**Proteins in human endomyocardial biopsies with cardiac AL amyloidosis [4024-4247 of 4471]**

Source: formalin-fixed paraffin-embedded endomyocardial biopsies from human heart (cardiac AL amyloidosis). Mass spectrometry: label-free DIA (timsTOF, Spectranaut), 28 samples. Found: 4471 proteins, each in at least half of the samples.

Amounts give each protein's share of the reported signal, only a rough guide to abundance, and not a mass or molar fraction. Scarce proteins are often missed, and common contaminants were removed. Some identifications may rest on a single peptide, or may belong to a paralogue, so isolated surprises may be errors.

CDK18 (Cyclin-dependent kinase 18): 11 ppm, seen in 22 of 28; SCLY (Selenocysteine lyase): 11 ppm, seen in 22 of 28; TOMM34 (Mitochondrial import receptor subunit TOM34): 11 ppm, seen in 17 of 28; SLC3A2 (Amino acid transporter heavy chain SLC3A2): 11 ppm, seen in 25 of 28; MCM3 (DNA replication licensing factor MCM3): 11 ppm, seen in 22 of 28; GCLM (Glutamate--cysteine ligase regulatory subunit): 11 ppm, seen in 16 of 28; HIP1R (Huntingtin-interacting protein 1-related protein): 11 ppm, seen in 16 of 28; TFB2M (Dimethyladenosine transferase 2, mitochondrial): 11 ppm, seen in 14 of 28; NELFB (Negative elongation factor B): 11 ppm, seen in 23 of 28; PTPRC (Receptor-type tyrosine-protein phosphatase C): 11 ppm, seen in 19 of 28; DOCK9 (Dedicator of cytokinesis protein 9): 11 ppm, seen in 17 of 28; SPARCL1 (SPARC-like protein 1): 11 ppm, seen in 17 of 28; EXOSC3 (Exosome complex component RRP40): 11 ppm, seen in 19 of 28; TRMT2B (tRNA (uracil-5-)-methyltransferase homolog B): 11 ppm, seen in 16 of 28; OGFR (Opioid growth factor receptor): 11 ppm, seen in 16 of 28; HCN1 (Potassium/sodium hyperpolarization-activated cyclic nucleotide-gated channel 1): 11 ppm, seen in 22 of 28; SMAP (Small acidic protein): 11 ppm, seen in 17 of 28; CREB1 (Cyclic AMP-responsive element-binding protein 1): 11 ppm, seen in 15 of 28; PSMD10 (26S proteasome non-ATPase regulatory subunit 10): 11 ppm, seen in 24 of 28; ZBTB8OS (Protein archease): 11 ppm, seen in 17 of 28; ASCC3 (Activating signal cointegrator 1 complex subunit 3): 11 ppm, seen in 19 of 28; INPP4A (Inositol polyphosphate-4-phosphatase type I A): 11 ppm, seen in 18 of 28; TMEM186 (Transmembrane protein 186): 10 ppm, seen in 18 of 28; OGFOD3 (2-oxoglutarate and iron-dependent oxygenase domain-containing protein 3): 10 ppm, seen in 18 of 28; CLEC14A (C-type lectin domain family 14 member A): 10 ppm, seen in 16 of 28; PPP1R1C (Protein phosphatase 1 regulatory subunit 1C): 10 ppm, seen in 15 of 28.
CHCHD7 (Coiled-coil-helix-coiled-coil-helix domain-containing protein 7): 10 ppm, seen in 17 of 28; CHST6 (Carbohydrate sulfotransferase 6): 10 ppm, seen in 19 of 28; GALNT2 (Polypeptide N-acetylgalactosaminyltransferase 2): 10 ppm, seen in 21 of 28; GLB1 (Beta-galactosidase): 10 ppm, seen in 16 of 28; CARHSP1 (Calcium-regulated heat-stable protein 1): 10 ppm, seen in 21 of 28; CLCN7 (H(+)/Cl(-) exchange transporter 7): 10 ppm, seen in 15 of 28; LYRM1 (LYR motif-containing protein 1): 10 ppm, seen in 23 of 28; SMIM12 (Small integral membrane protein 12): 10 ppm, seen in 14 of 28; TOR4A (Torsin-4A): 10 ppm, seen in 18 of 28; TAPBP (Tapasin): 10 ppm, seen in 17 of 28; PRKAB1 (5'-AMP-activated protein kinase subunit beta-1): 10 ppm, seen in 22 of 28; PELP1 (Proline-, glutamic acid- and leucine-rich protein 1): 10 ppm, seen in 20 of 28; SLC25A35 (Solute carrier family 25 member 35): 10 ppm, seen in 22 of 28; LIN7C (Protein lin-7 homolog C): 10 ppm, seen in 18 of 28; WNT2B (Protein Wnt-2b): 10 ppm, seen in 17 of 28; ARRB2 (Beta-arrestin-2): 10 ppm, seen in 16 of 28; TTC19 (Tetratricopeptide repeat protein 19, mitochondrial): 10 ppm, seen in 16 of 28; RCC2 (Protein RCC2): 10 ppm, seen in 22 of 28; PSMG1 (Proteasome assembly chaperone 1): 10 ppm, seen in 22 of 28; VPS11 (Vacuolar protein sorting-associated protein 11 homolog): 10 ppm, seen in 20 of 28; PDGFRB (Platelet-derived growth factor receptor beta): 10 ppm, seen in 21 of 28; MARCKSL1 (MARCKS-related protein): 10 ppm, seen in 17 of 28; IGFBP4 (Insulin-like growth factor-binding protein 4): 10 ppm, seen in 16 of 28; VSIG4 (V-set and immunoglobulin domain-containing protein 4): 10 ppm, seen in 19 of 28; AIFM2 (Ferroptosis suppressor protein 1): 10 ppm, seen in 14 of 28; NFIC (Nuclear factor 1 C-type): 10 ppm, seen in 16 of 28.
COX6A1 (Cytochrome c oxidase subunit 6A1, mitochondrial): 10 ppm, seen in 17 of 28; XRN1 (5'-3' exoribonuclease 1): 10 ppm, seen in 18 of 28; MTMR14 (Phosphatidylinositol-3,5-bisphosphate 3-phosphatase MTMR14): 10 ppm, seen in 22 of 28; POGLUT1 (Protein O-glucosyltransferase 1): 10 ppm, seen in 19 of 28; DHX36 (ATP-dependent DNA/RNA helicase DHX36): 10 ppm, seen in 20 of 28; ELANE (Neutrophil elastase): 9.9 ppm, seen in 14 of 28; NECTIN2 (Nectin-2): 9.9 ppm, seen in 17 of 28; NXF1 (Nuclear RNA export factor 1): 9.9 ppm, seen in 16 of 28; SCPEP1 (Retinoid-inducible serine carboxypeptidase): 9.9 ppm, seen in 17 of 28; SEMA3G (Semaphorin-3G): 9.8 ppm, seen in 14 of 28; SNRPC (U1 small nuclear ribonucleoprotein C): 9.8 ppm, seen in 18 of 28; CERS2 (Ceramide synthase 2): 9.8 ppm, seen in 16 of 28; STX5 (Syntaxin-5): 9.8 ppm, seen in 17 of 28; MRPL57 (Large ribosomal subunit protein mL63): 9.8 ppm, seen in 20 of 28; NAT10 (RNA cytidine acetyltransferase): 9.8 ppm, seen in 19 of 28; NEGR1 (Neuronal growth regulator 1): 9.8 ppm, seen in 16 of 28; PAPLN (Papilin): 9.8 ppm, seen in 19 of 28; TRIM47 (E3 ubiquitin-protein ligase TRIM47): 9.8 ppm, seen in 20 of 28; KRTCAP2 (Dolichyl-diphosphooligosaccharide--protein glycosyltransferase subunit KCP2): 9.7 ppm, seen in 16 of 28; PIP4K2A (Phosphatidylinositol 5-phosphate 4-kinase type-2 alpha): 9.7 ppm, seen in 20 of 28; BRCC3 (Lys-63-specific deubiquitinase BRCC36): 9.7 ppm, seen in 26 of 28; SIGMAR1 (Sigma non-opioid intracellular receptor 1): 9.7 ppm, seen in 16 of 28; U2SURP (U2 snRNP-associated SURP motif-containing protein): 9.7 ppm, seen in 18 of 28; OTULIN (Ubiquitin thioesterase otulin): 9.7 ppm, seen in 17 of 28; BRI3BP (BRI3-binding protein): 9.6 ppm, seen in 21 of 28; AGFG2 (Arf-GAP domain and FG repeat-containing protein 2): 9.6 ppm, seen in 14 of 28.
TBK1 (Serine/threonine-protein kinase TBK1): 9.6 ppm, seen in 16 of 28; PLEKHO2 (Pleckstrin homology domain-containing family O member 2): 9.6 ppm, seen in 17 of 28; ITM2C (Integral membrane protein 2C): 9.6 ppm, seen in 14 of 28; IFITM3 (Interferon-induced transmembrane protein 3): 9.6 ppm, seen in 19 of 28; LPCAT1 (Lysophosphatidylcholine acyltransferase 1): 9.6 ppm, seen in 16 of 28; ARHGEF37 (Rho guanine nucleotide exchange factor 37): 9.6 ppm, seen in 19 of 28; SIPA1L2 (Signal-induced proliferation-associated 1-like protein 2): 9.6 ppm, seen in 15 of 28; TRAM1 (Translocating chain-associated membrane protein 1): 9.5 ppm, seen in 15 of 28; SGSH (N-sulphoglucosamine sulphohydrolase): 9.5 ppm, seen in 15 of 28; ERGIC2 (Endoplasmic reticulum-Golgi intermediate compartment protein 2): 9.5 ppm, seen in 19 of 28; POLR2M (DNA-directed RNA polymerase II subunit GRINL1A, isoforms 4/5): 9.5 ppm, seen in 22 of 28; TMTC3 (Protein O-mannosyl-transferase TMTC3): 9.5 ppm, seen in 21 of 28; CLIP2 (CAP-Gly domain-containing linker protein 2): 9.5 ppm, seen in 26 of 28; HTD2 (Hydroxyacyl-thioester dehydratase type 2, mitochondrial): 9.5 ppm, seen in 15 of 28; CHRDL1 (Chordin-like protein 1): 9.4 ppm, seen in 15 of 28; CREG1 (Protein CREG1): 9.4 ppm, seen in 15 of 28; VPS41 (Vacuolar protein sorting-associated protein 41 homolog): 9.4 ppm, seen in 22 of 28; MYO6 (Unconventional myosin-VI): 9.4 ppm, seen in 14 of 28; GTF2F1 (General transcription factor IIF subunit 1): 9.4 ppm, seen in 14 of 28; STEAP3 (Metalloreductase STEAP3): 9.4 ppm, seen in 14 of 28; SLC12A9 (Solute carrier family 12 member 9): 9.4 ppm, seen in 16 of 28; SFN (14-3-3 protein sigma): 9.4 ppm, seen in 18 of 28; PPP6R3 (Serine/threonine-protein phosphatase 6 regulatory subunit 3): 9.4 ppm, seen in 26 of 28; RMC1 (Regulator of MON1-CCZ1 complex): 9.4 ppm, seen in 20 of 28; WLS (Protein wntless homolog): 9.3 ppm, seen in 22 of 28; KDM3B (Lysine-specific demethylase 3B): 9.3 ppm, seen in 15 of 28.
FRMD3 (FERM domain-containing protein 3): 9.3 ppm, seen in 14 of 28; TMEM119 (Transmembrane protein 119): 9.3 ppm, seen in 21 of 28; PLXNA1 (Plexin-A1): 9.3 ppm, seen in 19 of 28; AKR1C2 (Aldo-keto reductase family 1 member C2): 9.3 ppm, seen in 17 of 28; AKTIP (AKT-interacting protein): 9.3 ppm, seen in 17 of 28; ANTXR1 (Anthrax toxin receptor 1): 9.3 ppm, seen in 17 of 28; MYL12A (Myosin regulatory light chain 12A): 9.3 ppm, seen in 17 of 28; STAT5B (Signal transducer and activator of transcription 5B): 9.2 ppm, seen in 18 of 28; UCKL1 (Uridine-cytidine kinase-like 1): 9.2 ppm, seen in 18 of 28; ADPRH (ADP-ribosylhydrolase ARH1): 9.2 ppm, seen in 15 of 28; QRSL1 (Glutamyl-tRNA(Gln) amidotransferase subunit A, mitochondrial): 9.2 ppm, seen in 24 of 28; IPO11 (Importin-11): 9.2 ppm, seen in 26 of 28; STARD7 (StAR-related lipid transfer protein 7, mitochondrial): 9.2 ppm, seen in 15 of 28; IFIT5 (Interferon-induced protein with tetratricopeptide repeats 5): 9.2 ppm, seen in 16 of 28; PRORP (Mitochondrial ribonuclease P catalytic subunit): 9.1 ppm, seen in 25 of 28; SYAP1 (Synapse-associated protein 1): 9.1 ppm, seen in 18 of 28; PTGS1 (Prostaglandin G/H synthase 1): 9.1 ppm, seen in 18 of 28; HMGN1 (Non-histone chromosomal protein HMG-14): 9.1 ppm, seen in 18 of 28; NASP (Nuclear autoantigenic sperm protein): 9.1 ppm, seen in 27 of 28; UFC1 (Ubiquitin-fold modifier-conjugating enzyme 1): 9.1 ppm, seen in 15 of 28; PSME4 (Proteasome activator complex subunit 4): 9.1 ppm, seen in 18 of 28; LRRC39 (Leucine-rich repeat-containing protein 39): 9.1 ppm, seen in 25 of 28; HOOK2 (Protein Hook homolog 2): 9 ppm, seen in 17 of 28; PDIA5 (Protein disulfide-isomerase A5): 9 ppm, seen in 15 of 28; IRF6 (Interferon regulatory factor 6): 9 ppm, seen in 21 of 28; CCDC8 (Coiled-coil domain-containing protein 8): 9 ppm, seen in 17 of 28.
NMD3 (60S ribosomal export protein NMD3): 9 ppm, seen in 21 of 28; FGL2 (Fibroleukin): 9 ppm, seen in 14 of 28; ADAMTS5 (A disintegrin and metalloproteinase with thrombospondin motifs 5): 8.9 ppm, seen in 20 of 28; DLG4 (Disks large homolog 4): 8.9 ppm, seen in 18 of 28; MYO1F (Unconventional myosin-If): 8.9 ppm, seen in 15 of 28; GATC (Glutamyl-tRNA(Gln) amidotransferase subunit C, mitochondrial): 8.9 ppm, seen in 20 of 28; RIPOR1 (Rho family-interacting cell polarization regulator 1): 8.9 ppm, seen in 14 of 28; EPN2 (Epsin-2): 8.9 ppm, seen in 20 of 28; UQCC6 (Ubiquinol-cytochrome c reductase complex assembly factor 6): 8.9 ppm, seen in 14 of 28; INHBE (Inhibin beta E chain): 8.9 ppm, seen in 18 of 28; KALRN (Kalirin): 8.8 ppm, seen in 18 of 28; VIT (Vitrin): 8.8 ppm, seen in 14 of 28; NGDN (Neuroguidin): 8.8 ppm, seen in 16 of 28; TXNDC9 (Thioredoxin domain-containing protein 9): 8.7 ppm, seen in 21 of 28; CCDC50 (Coiled-coil domain-containing protein 50): 8.7 ppm, seen in 18 of 28; COX18 (Cytochrome c oxidase assembly protein COX18, mitochondrial): 8.7 ppm, seen in 17 of 28; PF4 (Platelet factor 4): 8.7 ppm, seen in 15 of 28; TBC1D8 (TBC1 domain family member 8): 8.7 ppm, seen in 16 of 28; NUMB (Protein numb homolog): 8.7 ppm, seen in 17 of 28; PTP4A3 (Protein tyrosine phosphatase type IVA 3): 8.7 ppm, seen in 20 of 28; CYBA (Cytochrome b-245 light chain): 8.7 ppm, seen in 16 of 28; ABCB6 (ATP-binding cassette sub-family B member 6): 8.6 ppm, seen in 15 of 28; PRRC2C (Protein PRRC2C): 8.6 ppm, seen in 15 of 28; CIAO3 (Cytosolic iron-sulfur assembly component 3): 8.6 ppm, seen in 17 of 28; ANAPC1 (Anaphase-promoting complex subunit 1): 8.6 ppm, seen in 15 of 28; ICMT (Protein-S-isoprenylcysteine O-methyltransferase): 8.5 ppm, seen in 16 of 28.
DENND4C (DENN domain-containing protein 4C): 8.5 ppm, seen in 17 of 28; REPS1 (RalBP1-associated Eps domain-containing protein 1): 8.5 ppm, seen in 23 of 28; YIPF5 (Protein YIPF5): 8.5 ppm, seen in 18 of 28; DOCK7 (Dedicator of cytokinesis protein 7): 8.5 ppm, seen in 21 of 28; IGLV3-25 (Immunoglobulin lambda variable 3-25): 8.5 ppm, seen in 16 of 28; NOLC1 (Nucleolar and coiled-body phosphoprotein 1): 8.5 ppm, seen in 18 of 28; NUP43 (Nucleoporin Nup43): 8.5 ppm, seen in 17 of 28; TBC1D10B (TBC1 domain family member 10B): 8.5 ppm, seen in 16 of 28; DENR (Density-regulated protein): 8.5 ppm, seen in 21 of 28; GPAM (Glycerol-3-phosphate acyltransferase 1, mitochondrial): 8.4 ppm, seen in 18 of 28; ARHGAP10 (Rho GTPase-activating protein 10): 8.4 ppm, seen in 17 of 28; MRPL30 (Large ribosomal subunit protein uL30m): 8.4 ppm, seen in 24 of 28; PDE2A (cGMP-dependent 3',5'-cyclic phosphodiesterase): 8.4 ppm, seen in 14 of 28; GMPR2 (GMP reductase 2): 8.4 ppm, seen in 14 of 28; GON7 (EKC/KEOPS complex subunit GON7): 8.3 ppm, seen in 25 of 28; CTNND2 (Catenin delta-2): 8.3 ppm, seen in 21 of 28; DOK7 (Protein Dok-7): 8.3 ppm, seen in 19 of 28; STK11IP (Serine/threonine-protein kinase 11-interacting protein): 8.3 ppm, seen in 19 of 28; FAM234A (Protein FAM234A): 8.3 ppm, seen in 17 of 28; DPCD (Protein DPCD): 8.3 ppm, seen in 19 of 28; IGFBP2 (Insulin-like growth factor-binding protein 2): 8.3 ppm, seen in 14 of 28; MYBBP1A (Myb-binding protein 1A): 8.3 ppm, seen in 22 of 28; FHL3 (Four and a half LIM domains protein 3): 8.2 ppm, seen in 16 of 28; RBMXL1 (RNA binding motif protein, X-linked-like-1): 8.2 ppm, seen in 16 of 28; JMJD7 (Bifunctional peptidase and (3S)-lysyl hydroxylase JMJD7): 8.2 ppm, seen in 15 of 28; TIGAR (Fructose-2,6-bisphosphatase TIGAR): 8.2 ppm, seen in 20 of 28.
SPTLC2 (Serine palmitoyltransferase 2): 8.2 ppm, seen in 15 of 28; FBXO22 (F-box only protein 22): 8.2 ppm, seen in 15 of 28; NCBP1 (Nuclear cap-binding protein subunit 1): 8.2 ppm, seen in 20 of 28; RP2 (Protein XRP2): 8.2 ppm, seen in 16 of 28; DDX19B (ATP-dependent RNA helicase DDX19B): 8.1 ppm, seen in 19 of 28; PLCD3 (1-phosphatidylinositol 4,5-bisphosphate phosphodiesterase delta-3): 8.1 ppm, seen in 16 of 28; AAAS (Aladin): 8.1 ppm, seen in 18 of 28; RWDD4 (RWD domain-containing protein 4): 8.1 ppm, seen in 15 of 28; WDR45B (WD repeat domain phosphoinositide-interacting protein 3): 8.1 ppm, seen in 16 of 28; DAB2IP (Disabled homolog 2-interacting protein): 8.1 ppm, seen in 16 of 28; SH3KBP1 (SH3 domain-containing kinase-binding protein 1): 8.1 ppm, seen in 17 of 28; DFFA (DNA fragmentation factor subunit alpha): 8.1 ppm, seen in 24 of 28; DDX23 (Probable ATP-dependent RNA helicase DDX23): 8.1 ppm, seen in 16 of 28; TRAPPC2L (Trafficking protein particle complex subunit 2-like protein): 8.1 ppm, seen in 19 of 28; ZFR (Zinc finger RNA-binding protein): 8.1 ppm, seen in 18 of 28; VPS50 (Syndetin): 8 ppm, seen in 21 of 28; CPSF7 (Cleavage and polyadenylation specificity factor subunit 7): 8 ppm, seen in 24 of 28; VAMP7 (Vesicle-associated membrane protein 7): 8 ppm, seen in 15 of 28; RANBP6 (Ran-binding protein 6): 8 ppm, seen in 17 of 28; UBE2Z (Ubiquitin-conjugating enzyme E2 Z): 8 ppm, seen in 17 of 28; SYF2 (Pre-mRNA-splicing factor SYF2): 8 ppm, seen in 23 of 28; TBCEL (Tubulin-specific chaperone cofactor E-like protein): 8 ppm, seen in 16 of 28; GDF11 (Growth/differentiation factor 11): 7.9 ppm, seen in 14 of 28; SEC63 (Translocation protein SEC63 homolog): 7.9 ppm, seen in 21 of 28; RIGI (Antiviral innate immune response receptor RIG-I): 7.9 ppm, seen in 14 of 28; UBE2O ((E3-independent) E2 ubiquitin-conjugating enzyme): 7.9 ppm, seen in 20 of 28.
ILKAP (Integrin-linked kinase-associated serine/threonine phosphatase 2C): 7.9 ppm, seen in 16 of 28; CEP164 (Centrosomal protein of 164 kDa): 7.8 ppm, seen in 14 of 28; ADSS2 (Adenylosuccinate synthetase isozyme 2): 7.8 ppm, seen in 17 of 28; SRR (Serine racemase): 7.8 ppm, seen in 14 of 28; RABEP2 (Rab GTPase-binding effector protein 2): 7.8 ppm, seen in 18 of 28; YIPF6 (Protein YIPF6): 7.8 ppm, seen in 14 of 28; TRPT1 (tRNA 2'-phosphotransferase 1): 7.7 ppm, seen in 15 of 28; RASA1 (Ras GTPase-activating protein 1): 7.7 ppm, seen in 19 of 28; SHC1 (SHC-transforming protein 1): 7.7 ppm, seen in 18 of 28; HEMK2 (Methyltransferase HEMK2): 7.7 ppm, seen in 14 of 28; MGAT5 (Alpha-1,6-mannosylglycoprotein 6-beta-N-acetylglucosaminyltransferase A): 7.7 ppm, seen in 17 of 28; SMAD2 (Mothers against decapentaplegic homolog 2): 7.7 ppm, seen in 15 of 28; NOVA2 (RNA-binding protein Nova-2): 7.7 ppm, seen in 17 of 28; NISCH (Nischarin): 7.7 ppm, seen in 14 of 28; DCLK2 (Serine/threonine-protein kinase DCLK2): 7.7 ppm, seen in 18 of 28; TRIO (Triple functional domain protein): 7.6 ppm, seen in 16 of 28.